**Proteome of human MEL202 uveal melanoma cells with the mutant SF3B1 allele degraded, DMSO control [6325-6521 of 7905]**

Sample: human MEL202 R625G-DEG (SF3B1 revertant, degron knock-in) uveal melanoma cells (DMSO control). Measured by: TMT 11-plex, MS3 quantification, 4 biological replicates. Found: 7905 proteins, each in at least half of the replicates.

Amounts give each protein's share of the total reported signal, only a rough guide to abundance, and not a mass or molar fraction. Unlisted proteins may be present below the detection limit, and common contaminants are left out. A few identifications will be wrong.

| rank | gene | protein id | name | amount (ppm) |
| --- | --- | --- | --- | --- |
| 6325 | CHCHD6 | Q9BRQ6 | MICOS complex subunit MIC25 | 13 |
| 6326 | TRMT61B | Q9BVS5 | tRNA (adenine(58)-N(1))-methyltransferase, mitochondrial | 13 |
| 6327 | UBAC1 | Q9BSL1 | Ubiquitin-associated domain-containing protein 1 | 13 |
| 6328 | HYCC1 | Q9BYI3 | Hyccin | 13 |
| 6329 | SLC38A7 | Q9NVC3 | Sodium-coupled neutral amino acid transporter 7 | 13 |
| 6330 | YIF1B | Q5BJH7 | Protein YIF1B | 13 |
| 6331 | AP5S1 | Q9NUS5 | AP-5 complex subunit sigma-1 | 13 |
| 6332 | ARHGEF10L | Q9HCE6 | Rho guanine nucleotide exchange factor 10-like protein | 13 |
| 6333 | SEPTIN4 | O43236 | Septin-4 | 13 |
| 6334 | RNASET2 | O00584 | Ribonuclease T2 | 13 |
| 6335 | SELENOT | P62341 | Thioredoxin reductase-like selenoprotein T | 13 |
| 6336 | PALB2 | Q86YC2 | Partner and localizer of BRCA2 | 13 |
| 6337 | LZTR1 | Q8N653 | Leucine-zipper-like transcriptional regulator 1 | 13 |
| 6338 | SLC7A6 | Q92536 | Y+L amino acid transporter 2 | 13 |
| 6339 | ITPK1 | Q13572 | Inositol-tetrakisphosphate 1-kinase | 13 |
| 6340 | CARMIL2 | Q6F5E8 | Capping protein, Arp2/3 and myosin-I linker protein 2 | 13 |
| 6341 | MFSD12 | Q6NUT3 | Major facilitator superfamily domain-containing protein 12 | 13 |
| 6342 | COX7A2 | P14406 | Cytochrome c oxidase subunit 7A2, mitochondrial | 13 |
| 6343 | ATF7 | P17544 | Cyclic AMP-dependent transcription factor ATF-7 | 13 |
| 6344 | ARHGAP18 | Q8N392 | Rho GTPase-activating protein 18 | 13 |
| 6345 | LLGL1 | Q15334 | Lethal(2) giant larvae protein homolog 1 | 13 |
| 6346 | OTUD5 | Q96G74 | OTU domain-containing protein 5 | 13 |
| 6347 | BMPR1A | P36894 | Bone morphogenetic protein receptor type-1A | 13 |
| 6348 | HAUS7 | Q99871 | HAUS augmin-like complex subunit 7 | 13 |
| 6349 | CENPX | A8MT69 | Centromere protein X | 13 |
| 6350 | GRN | P28799 | Progranulin | 13 |
| 6351 | KRAS | P01116 | GTPase KRas | 13 |
| 6352 | KDM5A | P29375 | Lysine-specific demethylase 5A | 13 |
| 6353 | TAF9B | Q9HBM6 | Transcription initiation factor TFIID subunit 9B | 13 |
| 6354 | FSTL1 | Q12841 | Follistatin-related protein 1 | 13 |
| 6355 | POP7 | O75817 | Ribonuclease P protein subunit p20 | 13 |
| 6356 | ZNF668 | Q96K58 | Zinc finger protein 668 | 13 |
| 6357 | CIR1 | Q86X95 | Corepressor interacting with RBPJ 1 | 13 |
| 6358 | CC2D2A | Q9P2K1 | Coiled-coil and C2 domain-containing protein 2A | 13 |
| 6359 | PIAS1 | O75925 | E3 SUMO-protein ligase PIAS1 | 13 |
| 6360 | ZNF407 | Q9C0G0 | Zinc finger protein 407 | 13 |
| 6361 | PNKD | Q8N490 | Probable thioesterase PNKD | 13 |
| 6362 | GEMIN8 | Q9NWZ8 | Gem-associated protein 8 | 13 |
| 6363 | ZC3H10 | Q96K80 | Zinc finger CCCH domain-containing protein 10 | 13 |
| 6364 | METTL2B | Q6P1Q9 | tRNA N(3)-cytidine methyltransferase METTL2B | 13 |
| 6365 | USP37 | Q86T82 | Ubiquitin carboxyl-terminal hydrolase 37 | 13 |
| 6366 | MARF1 | Q9Y4F3 | Meiosis regulator and mRNA stability factor 1 | 13 |
| 6367 | ARNT | P27540 | Aryl hydrocarbon receptor nuclear translocator | 13 |
| 6368 | RASSF3 | Q86WH2 | Ras association domain-containing protein 3 | 13 |
| 6369 | ZNF669 | Q96BR6 | Zinc finger protein 669 | 13 |
| 6370 | KIAA2013 | Q8IYS2 | Uncharacterized protein KIAA2013 | 13 |
| 6371 | DCAF11 | Q8TEB1 | DDB1- and CUL4-associated factor 11 | 13 |
| 6372 | HLX | Q14774 | H2.0-like homeobox protein | 13 |
| 6373 | THBS3 | P49746 | Thrombospondin-3 | 13 |
| 6374 | DENND5A | Q6IQ26 | DENN domain-containing protein 5A | 13 |
| 6375 | ITGA3 | P26006 | Integrin alpha-3 | 13 |
| 6376 | GNAT3 | A8MTJ3 | Guanine nucleotide-binding protein G(t) subunit alpha-3 | 13 |
| 6377 | LEPROT | O15243 | Leptin receptor gene-related protein | 13 |
| 6378 | DDA1 | Q9BW61 | DET1- and DDB1-associated protein 1 | 13 |
| 6379 | TECPR2 | O15040 | Tectonin beta-propeller repeat-containing protein 2 | 13 |
| 6380 | CCNE1 | P24864 | G1/S-specific cyclin-E1 | 13 |
| 6381 | HEXIM2 | Q96MH2 | Protein HEXIM2 | 13 |
| 6382 | BCL2L2 | Q92843 | Bcl-2-like protein 2 | 13 |
| 6383 | PPM1L | Q5SGD2 | Protein phosphatase 1L | 13 |
| 6384 | ZNF316 | A6NFI3 | Zinc finger protein 316 | 13 |
| 6385 | MEX3B | Q6ZN04 | RNA-binding protein MEX3B | 13 |
| 6386 | MINK1 | Q8N4C8 | Misshapen-like kinase 1 | 13 |
| 6387 | RAB30 | Q15771 | Ras-related protein Rab-30 | 13 |
| 6388 | NAGA | P17050 | Alpha-N-acetylgalactosaminidase | 13 |
| 6389 | TIMM10B | Q9Y5J6 | Mitochondrial import inner membrane translocase subunit Tim10 B | 13 |
| 6390 | RPS29 | P62273 | Small ribosomal subunit protein uS14 | 13 |
| 6391 | SPRED1 | Q7Z699 | Sprouty-related, EVH1 domain-containing protein 1 | 13 |
| 6392 | DCLRE1C | Q96SD1 | Protein artemis | 13 |
| 6393 | GM2A | P17900 | Ganglioside GM2 activator | 13 |
| 6394 | KLF16 | Q9BXK1 | Krueppel-like factor 16 | 13 |
| 6395 | YBEY | P58557 | Endoribonuclease YbeY | 13 |
| 6396 | NR4A1 | P22736 | Nuclear receptor subfamily 4immunitygroup A member 1 | 13 |
| 6397 | CERS5 | Q8N5B7 | Ceramide synthase 5 | 13 |
| 6398 | ITPRIPL2 | Q3MIP1 | Inositol 1,4,5-trisphosphate receptor-interacting protein-like 2 | 13 |
| 6399 | SDHAF2 | Q9NX18 | Succinate dehydrogenase assembly factor 2, mitochondrial | 13 |
| 6400 | AMZ2 | Q86W34 | Archaemetzincin-2 | 12 |
| 6401 | SNAPC3 | Q92966 | snRNA-activating protein complex subunit 3 | 12 |
| 6402 | RXYLT1 | Q9Y2B1 | Ribitol-5-phosphate xylosyltransferase 1 | 12 |
| 6403 | FAM32A | Q9Y421 | Protein FAM32A | 12 |
| 6404 | MYBL2 | P10244 | Myb-related protein B | 12 |
| 6405 | SGCB | Q16585 | Beta-sarcoglycan | 12 |
| 6406 | AMFR | Q9UKV5 | E3 ubiquitin-protein ligase AMFR | 12 |
| 6407 | CD302 | Q8IX05 | CD302 antigen | 12 |
| 6408 | EMC10 | Q5UCC4 | ER membrane protein complex subunit 10 | 12 |
| 6409 | RNASEH1 | O60930 | Ribonuclease H1 | 12 |
| 6410 | GMEB2 | Q9UKD1 | Glucocorticoid modulatory element-binding protein 2 | 12 |
| 6411 | FAM111A | Q96PZ2 | Serine protease FAM111A | 12 |
| 6412 | FRRS1 | Q6ZNA5 | Ferric-chelate reductase 1 | 12 |
| 6413 | PMM1 | Q92871 | Phosphomannomutase 1 | 12 |
| 6414 | WDR19 | Q8NEZ3 | WD repeat-containing protein 19 | 12 |
| 6415 | TAMM41 | Q96BW9 | Phosphatidate cytidylyltransferase, mitochondrial | 12 |
| 6416 | NME3 | Q13232 | Nucleoside diphosphate kinase 3 | 12 |
| 6417 | FAM204A | Q9H8W3 | Protein FAM204A | 12 |
| 6418 | TNRC6C | Q9HCJ0 | Trinucleotide repeat-containing gene 6C protein | 12 |
| 6419 | RRAGA | Q7L523 | Ras-related GTP-binding protein A | 12 |
| 6420 | PYURF | Q96I23 | Protein preY, mitochondrial | 12 |
| 6421 | MTG2 | Q9H4K7 | Mitochondrial ribosome-associated GTPase 2 | 12 |
| 6422 | ZHX3 | Q9H4I2 | Zinc fingers and homeoboxes protein 3 | 12 |
| 6423 | TAP1 | Q03518 | Antigen peptide transporter 1 | 12 |
| 6424 | MAP1LC3B | Q9GZQ8 | Microtubule-associated protein 1 light chain 3 beta | 12 |
| 6425 | PARS2 | Q7L3T8 | Probable proline--tRNA ligase, mitochondrial | 12 |
| 6426 | PASK | Q96RG2 | PAS domain-containing serine/threonine-protein kinase | 12 |
| 6427 | RIC1 | Q4ADV7 | Guanine nucleotide exchange factor subunit RIC1 | 12 |
| 6428 | CFAP97 | Q9P2B7 | Cilia- and flagella-associated protein 97 | 12 |
| 6429 | ADGRE5 | P48960 | Adhesion G protein-coupled receptor E5 | 12 |
| 6430 | ZDHHC13 | Q8IUH4 | Palmitoyltransferase ZDHHC13 | 12 |
| 6431 | DPM3 | Q9P2X0 | Dolichol-phosphate mannosyltransferase subunit 3 | 12 |
| 6432 | SLC17A5 | Q9NRA2 | Sialin | 12 |
| 6433 | D2HGDH | Q8N465 | D-2-hydroxyglutarate dehydrogenase, mitochondrial | 12 |
| 6434 | ALG3 | Q92685 | Dol-P-Man:Man(5)GlcNAc(2)-PP-Dol alpha-1,3-mannosyltransferase | 12 |
| 6435 | ZNHIT3 | Q15649 | Zinc finger HIT domain-containing protein 3 | 12 |
| 6436 | ZSCAN21 | Q9Y5A6 | Zinc finger and SCAN domain-containing protein 21 | 12 |
| 6437 | ERVK3-1 | A0A0U1RQV1 | Endogenous retrovirus group K3 member 1 | 12 |
| 6438 | CD55 | P08174 | Complement decay-accelerating factor | 12 |
| 6439 | DOP1B | Q9Y3R5 | Protein DOP1B | 12 |
| 6440 | RAB11B | Q15907 | Ras-related protein Rab-11B | 12 |
| 6441 | FZD6 | O60353 | Frizzled-6 | 12 |
| 6442 | RWDD4 | Q6NW29 | RWD domain-containing protein 4 | 12 |
| 6443 | GEN1 | Q17RS7 | Flap endonuclease GEN homolog 1 | 12 |
| 6444 | L7N2F9 | L7N2F9 | V-SNARE coiled-coil homology domain-containing protein | 12 |
| 6445 | POLE4 | Q9NR33 | DNA polymerase epsilon subunit 4 | 12 |
| 6446 | RTN2 | O75298 | Reticulon-2 | 12 |
| 6447 | RNF187 | Q5TA31 | E3 ubiquitin-protein ligase RNF187 | 12 |
| 6448 | CBARP | Q8N350 | Voltage-dependent calcium channel beta subunit-associated regulatory protein | 12 |
| 6449 | DOK1 | Q99704 | Docking protein 1 | 12 |
| 6450 | ZDHHC6 | Q9H6R6 | Palmitoyltransferase ZDHHC6 | 12 |
| 6451 | COPZ2 | Q9P299 | Coatomer subunit zeta-2 | 12 |
| 6452 | IRF2 | P14316 | Interferon regulatory factor 2 | 12 |
| 6453 | TMEM14C | Q9P0S9 | Transmembrane protein 14C | 12 |
| 6454 | PHLPP1 | O60346 | PH domain leucine-rich repeat-containing protein phosphatase 1 | 12 |
| 6455 | AP4S1 | Q9Y587 | AP-4 complex subunit sigma-1 | 12 |
| 6456 | SCAMP2 | O15127 | Secretory carrier-associated membrane protein 2 | 12 |
| 6457 | TRAM2 | Q15035 | Translocating chain-associated membrane protein 2 | 12 |
| 6458 | MAP3K11 | Q16584 | Mitogen-activated protein kinase kinase kinase 11 | 12 |
| 6459 | HGSNAT | Q68CP4 | Heparan-alpha-glucosaminide N-acetyltransferase | 12 |
| 6460 | ITFG2 | Q969R8 | KICSTOR complex protein ITFG2 | 12 |
| 6461 | CHST3 | Q7LGC8 | Carbohydrate sulfotransferase 3 | 12 |
| 6462 | ZDBF2 | Q9HCK1 | DBF4-type zinc finger-containing protein 2 | 12 |
| 6463 | SRR | Q9GZT4 | Serine racemase | 12 |
| 6464 | ZSCAN18 | Q8TBC5 | Zinc finger and SCAN domain-containing protein 18 | 12 |
| 6465 | PXK | Q7Z7A4 | PX domain-containing protein kinase-like protein | 12 |
| 6466 | COX11 | Q9Y6N1 | Cytochrome c oxidase assembly protein COX11, mitochondrial | 12 |
| 6467 | RANGRF | Q9HD47 | Ran guanine nucleotide release factor | 12 |
| 6468 | TMEM164 | Q5U3C3 | Transmembrane protein 164 | 12 |
| 6469 | CBLL1 | Q75N03 | E3 ubiquitin-protein ligase Hakai | 12 |
| 6470 | PPP6R2 | O75170 | Serine/threonine-protein phosphatase 6 regulatory subunit 2 | 12 |
| 6471 | CCDC77 | Q9BR77 | Coiled-coil domain-containing protein 77 | 12 |
| 6472 | THBS1 | P07996 | Thrombospondin-1 | 12 |
| 6473 | ANKRD26 | Q9UPS8 | Ankyrin repeat domain-containing protein 26 | 12 |
| 6474 | BRWD1 | Q9NSI6 | Bromodomain and WD repeat-containing protein 1 | 12 |
| 6475 | IGFBP2 | P18065 | Insulin-like growth factor-binding protein 2 | 12 |
| 6476 | MOCS1 | Q9NZB8 | Molybdenum cofactor biosynthesis protein 1 | 12 |
| 6477 | SLC15A4 | Q8N697 | Solute carrier family 15 member 4 | 12 |
| 6478 | ADAM15 | Q13444 | Disintegrin and metalloproteinase domain-containing protein 15 | 12 |
| 6479 | NFATC3 | Q12968 | Nuclear factor of activated T-cells, cytoplasmic 3 | 12 |
| 6480 | HERPUD1 | Q15011 | Homocysteine-responsive endoplasmic reticulum-resident ubiquitin-like domain member 1 protein | 12 |
| 6481 | NFKBIE | O00221 | NF-kappa-B inhibitor epsilon | 12 |
| 6482 | SAMD9L | Q8IVG5 | Sterile alpha motif domain-containing protein 9-like | 12 |
| 6483 | PROSER1 | Q86XN7 | Proline and serine-rich protein 1 | 12 |
| 6484 | PIK3C2B | O00750 | Phosphatidylinositol 4-phosphate 3-kinase C2 domain-containing subunit beta | 12 |
| 6485 | PIAS4 | Q8N2W9 | E3 SUMO-protein ligase PIAS4 | 12 |
| 6486 | GJA3 | Q9Y6H8 | Gap junction alpha-3 protein | 12 |
| 6487 | KCTD21 | Q4G0X4 | BTB/POZ domain-containing protein KCTD21 | 12 |
| 6488 | PANX1 | Q96RD7 | Pannexin-1 | 12 |
| 6489 | DYNC1I1 | O14576 | Cytoplasmic dynein 1 intermediate chain 1 | 12 |
| 6490 | VANGL2 | Q9ULK5 | Vang-like protein 2 | 12 |
| 6491 | FBXO4 | Q9UKT5 | F-box only protein 4 | 12 |
| 6492 | C7orf25 | Q9BPX7 | UPF0415 protein C7orf25 | 12 |
| 6493 | TIMM17A | Q99595 | Mitochondrial import inner membrane translocase subunit Tim17-A | 12 |
| 6494 | SGO2 | Q562F6 | Shugoshin 2 | 12 |
| 6495 | ILRUN | Q9H6K1 | Protein ILRUN | 12 |
| 6496 | DFFB | O76075 | DNA fragmentation factor subunit beta | 12 |
| 6497 | FOXJ2 | Q9P0K8 | Forkhead box protein J2 | 12 |
| 6498 | RETREG2 | Q8NC44 | Reticulophagy regulator 2 | 12 |
| 6499 | C9JAW5 | C9JAW5 | HIG1 domain-containing protein | 12 |
| 6500 | SLC52A2 | Q9HAB3 | Solute carrier family 52, riboflavin transporter, member 2 | 12 |
| 6501 | MRPS12 | O15235 | Small ribosomal subunit protein uS12m | 12 |
| 6502 | TMEM259 | Q4ZIN3 | Membralin | 12 |
| 6503 | PKIA | P61925 | cAMP-dependent protein kinase inhibitor alpha | 12 |
| 6504 | FMNL1 | O95466 | Formin-like protein 1 | 12 |
| 6505 | PITPNM1 | O00562 | Membrane-associated phosphatidylinositol transfer protein 1 | 12 |
| 6506 | PXDN | Q92626 | Peroxidasin homolog | 12 |
| 6507 | ADCY9 | O60503 | Adenylate cyclase type 9 | 12 |
| 6508 | ELOVL5 | Q9NYP7 | Very long chain fatty acid elongase 5 | 12 |
| 6509 | CYBA | P13498 | Cytochrome b-245 light chain | 12 |
| 6510 | ARL5A | Q9Y689 | ADP-ribosylation factor-like protein 5A | 11 |
| 6511 | CCNY | Q8ND76 | Cyclin-Y | 11 |
| 6512 | SLC7A2 | P52569 | Cationic amino acid transporter 2 | 11 |
| 6513 | AOC1 | P19801 | Diamine oxidase [copper-containing] | 11 |
| 6514 | KATNA1 | O75449 | Katanin p60 ATPase-containing subunit A1 | 11 |
| 6515 | NR0B1 | P51843 | Nuclear receptor subfamily 0 group B member 1 | 11 |
| 6516 | HEMK2 | Q9Y5N5 | Methyltransferase HEMK2 | 11 |
| 6517 | SLC25A14 | O95258 | Brain mitochondrial carrier protein 1 | 11 |
| 6518 | PDCD7 | Q8N8D1 | Programmed cell death protein 7 | 11 |
| 6519 | GIPC3 | Q8TF64 | PDZ domain-containing protein GIPC3 | 11 |
| 6520 | STARD10 | Q9Y365 | START domain-containing protein 10 | 11 |
| 6521 | TSSC4 | Q9Y5U2 | U5 small nuclear ribonucleoprotein TSSC4 | 11 |